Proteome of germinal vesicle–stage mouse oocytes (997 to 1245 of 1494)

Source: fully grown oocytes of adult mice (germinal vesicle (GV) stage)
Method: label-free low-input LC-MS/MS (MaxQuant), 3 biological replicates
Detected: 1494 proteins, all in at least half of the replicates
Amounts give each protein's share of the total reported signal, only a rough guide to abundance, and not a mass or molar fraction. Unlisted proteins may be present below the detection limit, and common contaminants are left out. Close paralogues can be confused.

| rank | symbol | protein | abundance (ppm) | detected in |
| --- | --- | --- | --- | --- |
| 997 | Eif4e | Eukaryotic translation initiation factor 4E | 31 | 3/3 |
| 998 | Tars | Threonyl-tRNA synthetase | 31 | 3/3 |
| 999 | Gng12 | Guanine nucleotide-binding protein subunit gamma | 31 | 3/3 |
| 1000 | Cbx3 | Cbx3 protein | 31 | 3/3 |
| 1001 | Hnrnpm | Heterogeneous nuclear ribonucleoprotein M | 31 | 3/3 |
| 1002 | Cpne3 | Uncharacterized protein | 31 | 2/3 |
| 1003 | Dhrs1 | Uncharacterized protein | 31 | 3/3 |
| 1004 | Atp6ap1 | Uncharacterized protein | 31 | 3/3 |
| 1005 | Nobox | Homeobox protein NOBOX | 31 | 3/3 |
| 1006 | Hsd3b1 | Uncharacterized protein | 31 | 3/3 |
| 1007 | Rpl36a-ps1 | Ribosomal protein L36A, pseudogene 1 | 30 | 3/3 |
| 1008 | Ero1b | ERO1-like beta (S. cerevisiae) | 30 | 3/3 |
| 1009 | Gnb4 | WD_REPEATS_REGION domain-containing protein | 30 | 3/3 |
| 1010 | Rpl35a | 60S ribosomal protein L35a | 30 | 2/3 |
| 1011 | Timm13 | Mitochondrial import inner membrane translocase subunit | 30 | 3/3 |
| 1012 | Golm1 | Uncharacterized protein | 30 | 3/3 |
| 1013 | Sf3b3 | Splicing factor 3b, subunit 3 | 30 | 3/3 |
| 1014 | Pafah1b2 | SGNH_hydro domain-containing protein | 30 | 3/3 |
| 1015 | Pfkp | ATP-dependent 6-phosphofructokinase | 30 | 3/3 |
| 1016 | H1f2 | Histone cluster 1, H1c | 30 | 2/3 |
| 1017 | Fkbp8 | Peptidylprolyl isomerase | 30 | 3/3 |
| 1018 | Tdrkh | Tudor and KH domain-containing protein | 29 | 3/3 |
| 1019 | Kpna6 | Importin subunit alpha | 29 | 3/3 |
| 1020 | Adam10 | Disintegrin and metalloproteinase domain-containing protein 10 | 29 | 3/3 |
| 1021 | Armc10 | Armadillo repeat-containing protein 10 | 29 | 3/3 |
| 1022 | Gcc2 | GRIP and coiled-coil domain-containing protein 2 | 29 | 3/3 |
| 1023 | Erlin2 | Erlin-2 | 29 | 3/3 |
| 1024 | Hscb | Iron-sulfur cluster co-chaperone protein HscB | 29 | 3/3 |
| 1025 | H1f8 | H1.8 linker histone | 29 | 3/3 |
| 1026 | Fis1 | Mitochondrial fission 1 protein | 29 | 2/3 |
| 1027 | Srsf1 | Serine/arginine-rich splicing factor 1 | 29 | 3/3 |
| 1028 | Lamtor3 | Late endosomal/lysosomal adaptor and MAPK and MTOR activator 3 | 29 | 3/3 |
| 1029 | Syap1 | BSD domain-containing protein | 29 | 3/3 |
| 1030 | Myo5a | Unconventional myosin-Va | 29 | 3/3 |
| 1031 | Rragd | Ras-related GTP-binding protein | 29 | 3/3 |
| 1032 | Nploc4 | Uncharacterized protein | 28 | 3/3 |
| 1033 | Copg1 | Coatomer protein complex, subunit gamma | 28 | 3/3 |
| 1034 | Fhit | Bis(5-adenosyl)-triphosphatase | 28 | 3/3 |
| 1035 | Rpa2 | Replication protein A 32 kDa subunit | 28 | 3/3 |
| 1036 | Kbtbd7 | Kelch repeat and BTB (POZ) domain containing 7 | 28 | 3/3 |
| 1037 | Sh3kbp1 | Uncharacterized protein | 28 | 3/3 |
| 1038 | Hook1 | Protein Hook homolog 1 | 28 | 3/3 |
| 1039 | Pfdn4 | Prefoldin subunit 4 | 28 | 3/3 |
| 1040 | Sod2 | Superoxide dismutase | 27 | 3/3 |
| 1041 | Mtx1 | Metaxin | 27 | 3/3 |
| 1042 | Psmd12 | 26S proteasome non-ATPase regulatory subunit 12 | 27 | 3/3 |
| 1043 | Psmd7 | Proteasome (Prosome, macropain) 26S subunit, non-ATPase, 7 | 27 | 3/3 |
| 1044 | Gmfb | Glia maturation factor | 27 | 3/3 |
| 1045 | Uggt1 | Uncharacterized protein | 27 | 3/3 |
| 1046 | Mat2a | S-adenosylmethionine synthase | 27 | 3/3 |
| 1047 | Arl3 | ADP-ribosylation factor-like protein 3 | 27 | 3/3 |
| 1048 | Ncstn | Nicastrin | 27 | 3/3 |
| 1049 | Psmb2 | Proteasome subunit beta | 27 | 3/3 |
| 1050 | Hip1r | Uncharacterized protein | 27 | 3/3 |
| 1051 | Pdlim1 | Uncharacterized protein | 26 | 3/3 |
| 1052 | Myo10 | MKIAA0799 protein | 26 | 3/3 |
| 1053 | Rap1gds1 | Rap1 GTPase-GDP dissociation stimulator 1 | 26 | 3/3 |
| 1054 | Csnk2a1 | Casein kinase II alpha subunit | 26 | 3/3 |
| 1055 | Acaa1b | Uncharacterized protein | 26 | 3/3 |
| 1056 | Stt3b | Dolichyl-diphosphooligosaccharide--protein glycotransferase | 26 | 2/3 |
| 1057 | Pi4k2a | Phosphatidylinositol 4-kinase type 2 | 26 | 3/3 |
| 1058 | Ppp1r10 | MHC class I region proline-rich protein CAT53 | 26 | 2/3 |
| 1059 | Etf1 | Eukaryotic peptide chain release factor subunit 1 | 26 | 3/3 |
| 1060 | Tm9sf4 | Transmembrane 9 superfamily member | 26 | 3/3 |
| 1061 | Rab4a | Ras-related protein Rab-4 | 26 | 2/3 |
| 1062 | Pip4p1 | Phosphatidylinositol-4,5-bisphosphate 4-phosphatase | 25 | 3/3 |
| 1063 | Fam162a | Protein FAM162A | 25 | 3/3 |
| 1064 | Rbx1 | E3 ubiquitin-protein ligase RBX1 | 25 | 2/3 |
| 1065 | Ankfy1 | Ankyrin repeat and FYVE domain containing 1 | 25 | 3/3 |
| 1066 | E330034G19Rik | RIKEN cDNA E330034G19 gene | 25 | 3/3 |
| 1067 | Gnas | Guanine nucleotide-binding protein G(s) subunit alpha isoforms short | 25 | 3/3 |
| 1068 | Calu | Calumenin | 25 | 2/3 |
| 1069 | Anxa2 | Annexin | 25 | 3/3 |
| 1070 | Farsa | Uncharacterized protein | 25 | 3/3 |
| 1071 | Necap2 | DUF1681 domain-containing protein | 24 | 3/3 |
| 1072 | Set | Protein SET | 24 | 3/3 |
| 1073 | Stxbp2 | Stxbp2 protein | 24 | 3/3 |
| 1074 | Rcn2 | Uncharacterized protein | 24 | 3/3 |
| 1075 | Nhlrc2 | Thioredoxin domain-containing protein | 24 | 3/3 |
| 1076 | Fbl | Uncharacterized protein | 24 | 3/3 |
| 1077 | Xpo1 | Xpo1 protein | 24 | 3/3 |
| 1078 | Mcm3 | DNA helicase | 24 | 3/3 |
| 1079 | Rps6ka1 | Ribosomal protein S6 kinase | 24 | 3/3 |
| 1080 | Zfpl1 | Zinc finger protein-like 1 | 24 | 3/3 |
| 1081 | Gnb2 | WD_REPEATS_REGION domain-containing protein | 24 | 3/3 |
| 1082 | Dipk2a | PIP49_C domain-containing protein | 24 | 3/3 |
| 1083 | Arpc4 | Actin-related protein 2/3 complex subunit 4 | 24 | 3/3 |
| 1084 | Paics | Phosphoribosylaminoimidazolesuccinocarboxamide synthase | 23 | 3/3 |
| 1085 | Ube2l3 | Ubiquitin-conjugating enzyme E2 L3 | 23 | 3/3 |
| 1086 | Ap1m1 | Uncharacterized protein | 23 | 3/3 |
| 1087 | Ube2v1 | Ubiquitin-conjugating enzyme E2 variant 1 | 23 | 3/3 |
| 1088 | Septin3 | MKIAA4169 protein | 23 | 3/3 |
| 1089 | Cd164l2 | CD164 sialomucin-like 2 | 23 | 2/3 |
| 1090 | Rragb | Ras-related GTP-binding protein | 23 | 3/3 |
| 1091 | Hectd1 | HECT-type E3 ubiquitin transferase | 23 | 3/3 |
| 1092 | Polr2m | DNA-directed RNA polymerase II subunit GRINL1A | 23 | 3/3 |
| 1093 | Tollip | Toll-interacting protein | 23 | 3/3 |
| 1094 | DXS254E | Ubiquitin-like protein 4A | 23 | 3/3 |
| 1095 | Scamp3 | Secretory carrier-associated membrane protein | 23 | 3/3 |
| 1096 | Ckm | Creatine kinase | 23 | 3/3 |
| 1097 | Lypla1 | Lypla1 protein | 23 | 3/3 |
| 1098 | Cit | Citron Rho-interacting kinase | 23 | 3/3 |
| 1099 | Gsr | Glutathione reductase | 22 | 3/3 |
| 1100 | Pramel25 | Predicted gene, OTTMUSG00000010009 | 22 | 3/3 |
| 1101 | Pex14 | Peroxin-14 | 22 | 3/3 |
| 1102 | Dnm2 | Dynamin GTPase | 22 | 3/3 |
| 1103 | Gart | Trifunctional purine biosynthetic protein adenosine-3 | 22 | 3/3 |
| 1104 | Npepps | Aminopeptidase | 22 | 3/3 |
| 1105 | Adpgk | ADP-dependent glucokinase | 22 | 3/3 |
| 1106 | Os9 | Os9 protein | 22 | 3/3 |
| 1107 | Acyp1 | Acylphosphatase | 22 | 2/3 |
| 1108 | Ccdc115 | Vacuolar ATPase assembly protein VMA22 | 22 | 3/3 |
| 1109 | Taldo1 | Transaldolase | 22 | 3/3 |
| 1110 | Actr1a | Alpha-centractin | 22 | 3/3 |
| 1111 | Aven | Cell death regulator Aven | 22 | 3/3 |
| 1112 | Rab27a | Small monomeric GTPase | 22 | 3/3 |
| 1113 | Rps6ka3 | Non-specific serine/threonine protein kinase | 22 | 3/3 |
| 1114 | Trip12 | E3 ubiquitin-protein ligase TRIP12 | 21 | 3/3 |
| 1115 | Ssrp1 | FACT complex subunit SSRP1 | 21 | 3/3 |
| 1116 | Fbxo7 | F-box only protein 7 | 21 | 3/3 |
| 1117 | Ap2a2 | AP-2 complex subunit alpha | 21 | 3/3 |
| 1118 | Naxd | ATP-dependent (S)-NAD(P)H-hydrate dehydratase | 21 | 3/3 |
| 1119 | Scamp2 | Secretory carrier-associated membrane protein | 21 | 3/3 |
| 1120 | Ubxn1 | UBX domain-containing protein 1 | 21 | 3/3 |
| 1121 | C184 | C184S protein | 21 | 3/3 |
| 1122 | Cttn | Cttn protein | 21 | 3/3 |
| 1123 | Ilf2 | DZF domain-containing protein | 21 | 3/3 |
| 1124 | Crk | V-crk sarcoma virus CT10 oncogene-like protein | 21 | 3/3 |
| 1125 | Ttc1 | TPR_REGION domain-containing protein | 21 | 3/3 |
| 1126 | Arhgef16 | Rho guanine nucleotide exchange factor 16 | 21 | 3/3 |
| 1127 | Vamp8 | Vesicle-associated membrane protein 8 | 21 | 3/3 |
| 1128 | Oas1d | OAS1_C domain-containing protein | 21 | 3/3 |
| 1129 | Oga | Mgea5 protein | 21 | 3/3 |
| 1130 | Tial1 | Nucleolysin TIAR | 21 | 3/3 |
| 1131 | Gm21972 | Predicted gene 21972 | 20 | 3/3 |
| 1132 | Cnbp | Uncharacterized protein | 20 | 3/3 |
| 1133 | Chmp2b | Charged multivesicular body protein 2b | 20 | 3/3 |
| 1134 | Hnrnph3 | Heterogeneous nuclear ribonucleoprotein H3 | 20 | 2/3 |
| 1135 | Eps8 | SH3 domain-containing protein | 20 | 3/3 |
| 1136 | Naa10 | N-alpha-acetyltransferase 10 | 20 | 3/3 |
| 1137 | Bin2 | Bridging integrator 2 | 20 | 2/3 |
| 1138 | Sil1 | Nucleotide exchange factor SIL1 | 20 | 3/3 |
| 1139 | Fkbp4 | Peptidylprolyl isomerase | 20 | 3/3 |
| 1140 | Prkar2a | Protein kinase, cAMP dependent regulatory, type II alpha | 20 | 2/3 |
| 1141 | Nub1 | Uncharacterized protein | 20 | 3/3 |
| 1142 | Cstf2 | BetaCstF-64 variant 3 | 20 | 3/3 |
| 1143 | Rnf141 | RING finger protein 141 | 20 | 3/3 |
| 1144 | Map2k4 | Protein kinase domain-containing protein | 20 | 3/3 |
| 1145 | Ide | Insulin-degrading enzyme | 20 | 2/3 |
| 1146 | Eif3l | Eukaryotic translation initiation factor 3 subunit L | 20 | 3/3 |
| 1147 | Btaf1 | B-TFIID TATA-box-binding protein-associated factor 1 | 20 | 3/3 |
| 1148 | Hmox2 | Heme oxygenase | 20 | 3/3 |
| 1149 | Rac3 | RAS-related C3 botulinum substrate 3 | 20 | 3/3 |
| 1150 | Sec22a | Vesicle-trafficking protein SEC22a | 19 | 3/3 |
| 1151 | Ptpn18 | Tyrosine-protein phosphatase non-receptor type 18 | 19 | 3/3 |
| 1152 | Eif3d | Eukaryotic translation initiation factor 3 subunit D | 19 | 3/3 |
| 1153 | Nif3l1 | NIF3-like protein 1 | 19 | 3/3 |
| 1154 | Arpc2 | Arp2/3 complex 34 kDa subunit | 19 | 2/3 |
| 1155 | Nme1 | Nucleoside diphosphate kinase | 19 | 3/3 |
| 1156 | Bub3 | Mitotic checkpoint protein BUB3 | 19 | 3/3 |
| 1157 | Hnrnpc | RRM domain-containing protein | 19 | 3/3 |
| 1158 | Kif23 | Kinesin-like protein | 19 | 3/3 |
| 1159 | 4931406C07Rik | RIKEN cDNA 4931406C07 gene | 19 | 3/3 |
| 1160 | Tbcd | MKIAA0988 protein | 19 | 3/3 |
| 1161 | Ube3a | MKIAA4216 protein | 19 | 2/3 |
| 1162 | Mcm7 | DNA replication licensing factor MCM7 | 18 | 3/3 |
| 1163 | Clint1 | Clathrin interactor 1 | 18 | 3/3 |
| 1164 | Mdm4 | Protein Mdm4 | 18 | 3/3 |
| 1165 | Gtsf1 | Gametocyte-specific factor 1 | 18 | 3/3 |
| 1166 | Rab8a | small monomeric GTPase | 18 | 3/3 |
| 1167 | Rpl39 | Ribosomal protein L39 | 18 | 3/3 |
| 1168 | Usp47 | Ubiquitin carboxyl-terminal hydrolase 47 | 18 | 3/3 |
| 1169 | Ppme1 | Protein phosphatase methylesterase-1 | 18 | 3/3 |
| 1170 | Pramel29 | Expressed sequence C87977 | 18 | 3/3 |
| 1171 | Tmod3 | Uncharacterized protein | 18 | 3/3 |
| 1172 | Nit2 | Omega-amidase NIT2 | 18 | 3/3 |
| 1173 | Syvn1 | RING-type E3 ubiquitin transferase | 18 | 2/3 |
| 1174 | Snx9 | PX domain-containing protein | 18 | 3/3 |
| 1175 | Stoml2 | Stomatin-like protein 2, mitochondrial | 18 | 3/3 |
| 1176 | Rpl37a | Rpl37a protein | 18 | 2/3 |
| 1177 | Mink1 | Misshapen-like kinase 1 | 18 | 3/3 |
| 1178 | Eif2b3 | Eif2b3 protein | 17 | 3/3 |
| 1179 | Strip1 | Uncharacterized protein | 17 | 3/3 |
| 1180 | Rtn4 | Reticulon | 17 | 3/3 |
| 1181 | Gm18336 | Predicted gene, 18336 | 17 | 2/3 |
| 1182 | Fh1 | Fumarate hydratase 1 | 17 | 3/3 |
| 1183 | Erh | Enhancer of rudimentary homolog | 17 | 3/3 |
| 1184 | Ehd4 | EH-domain containing 4 | 17 | 3/3 |
| 1185 | Htra2 | Serine protease HTRA2, mitochondrial | 17 | 3/3 |
| 1186 | Ppp1r7 | Protein phosphatase 1 regulatory subunit 7 | 17 | 3/3 |
| 1187 | Ccdc6 | Coiled-coil domain-containing protein 6 | 17 | 2/3 |
| 1188 | Glmn | Uncharacterized protein | 17 | 3/3 |
| 1189 | Uqcc2 | Mitochondrial nucleoid factor 1 | 17 | 3/3 |
| 1190 | Pgm1 | Phosphoglucomutase 2 | 17 | 3/3 |
| 1191 | Ndufb4 | Complex I-B15 | 17 | 3/3 |
| 1192 | Mcm4 | DNA helicase | 16 | 3/3 |
| 1193 | Tardbp | TAR DNA-binding protein 43 | 16 | 2/3 |
| 1194 | Septin9 | Septin-9 | 16 | 3/3 |
| 1195 | Synj1 | Phosphoinositide 5-phosphatase | 16 | 3/3 |
| 1196 | Ndufs8 | Complex I-23kD | 16 | 2/3 |
| 1197 | Tmem168 | Transmembrane protein 168 | 16 | 3/3 |
| 1198 | Carm1 | Coactivator-associated arginine methyltransferase 1 | 16 | 3/3 |
| 1199 | Nptn | Neuroplastin | 16 | 3/3 |
| 1200 | Ufd1 | Uncharacterized protein | 16 | 3/3 |
| 1201 | Tyms | Thymidylate synthase | 16 | 3/3 |
| 1202 | Psme3 | Proteaseome (Prosome, macropain) 28 subunit, 3 | 16 | 3/3 |
| 1203 | Gfer | Sulfhydryl oxidase | 16 | 3/3 |
| 1204 | Mcm5 | DNA helicase | 16 | 3/3 |
| 1205 | Fus | RNA-binding protein FUS | 16 | 2/3 |
| 1206 | Psmb7 | Proteasome subunit beta | 15 | 2/3 |
| 1207 | Mindy1 | Ubiquitinyl hydrolase 1 | 15 | 2/3 |
| 1208 | Map1b | Microtubule-associated protein 1B | 15 | 3/3 |
| 1209 | Prrc2a | Protein PRRC2A | 15 | 2/3 |
| 1210 | Use1 | USE1-like protein | 15 | 2/3 |
| 1211 | Myom2 | Myomesin-2 | 15 | 3/3 |
| 1212 | Acad9 | Complex I assembly factor ACAD9, mitochondrial | 15 | 3/3 |
| 1213 | Wdr37 | WD_REPEATS_REGION domain-containing protein | 15 | 3/3 |
| 1214 | Pgrmc1 | Cytochrome b5 heme-binding domain-containing protein | 15 | 3/3 |
| 1215 | Itpr1 | Uncharacterized protein | 15 | 2/3 |
| 1216 | Copg2 | Copg2 protein | 15 | 3/3 |
| 1217 | Arf4 | ADP-ribosylation factor 4 | 15 | 3/3 |
| 1218 | Stx2 | t-SNARE coiled-coil homology domain-containing protein | 15 | 3/3 |
| 1219 | Hsd17b12 | Hydroxysteroid (17-beta) dehydrogenase 12 | 15 | 3/3 |
| 1220 | Pcyox1 | Prenylcys_lyase domain-containing protein | 14 | 3/3 |
| 1221 | Ppm1b | Protein-serine/threonine phosphatase | 14 | 3/3 |
| 1222 | Lamtor2 | Ragulator complex protein LAMTOR2 | 14 | 3/3 |
| 1223 | Nars | Asparagine--tRNA ligase | 14 | 3/3 |
| 1224 | Psmb5 | Proteasome subunit beta type-5 | 14 | 2/3 |
| 1225 | Chmp2a | Charged multivesicular body protein 2a | 14 | 3/3 |
| 1226 | Actr2 | Actin-related protein 2 | 14 | 3/3 |
| 1227 | Atp6v0a1 | V-type proton ATPase subunit a | 14 | 3/3 |
| 1228 | Arl1 | ADP-ribosylation factor-like protein 1 | 14 | 3/3 |
| 1229 | Izumo1r | Sperm-egg fusion protein Juno | 14 | 2/3 |
| 1230 | Dhx15 | RNA helicase | 14 | 3/3 |
| 1231 | Safb | Scaffold attachment factor B1 | 14 | 2/3 |
| 1232 | Atp2b1 | Atp2b1 protein | 13 | 2/3 |
| 1233 | Naa30 | N-alpha-acetyltransferase 30 | 13 | 3/3 |
| 1234 | Tecr | Very-long-chain enoyl-CoA reductase | 13 | 3/3 |
| 1235 | Mindy3 | Ubiquitin carboxyl-terminal hydrolase MINDY | 13 | 2/3 |
| 1236 | Pde3a | Phosphodiesterase | 13 | 3/3 |
| 1237 | Q9Z2L5 | Transketolase | 13 | 2/3 |
| 1238 | Mfge8 | Lactadherin | 13 | 2/3 |
| 1239 | Prxl2a | Peroxiredoxin-like 2A | 13 | 2/3 |
| 1240 | Cd36 | Glycoprotein IIIb | 13 | 3/3 |
| 1241 | Cnot10 | CCR4-NOT transcription complex subunit 10 | 13 | 2/3 |
| 1242 | Usp4 | Ubiquitin carboxyl-terminal hydrolase | 13 | 3/3 |
| 1243 | Amacr | Amacr protein | 13 | 2/3 |
| 1244 | Ano10 | Anoctamin | 13 | 3/3 |
| 1245 | Cul4a | Cul4a protein | 13 | 2/3 |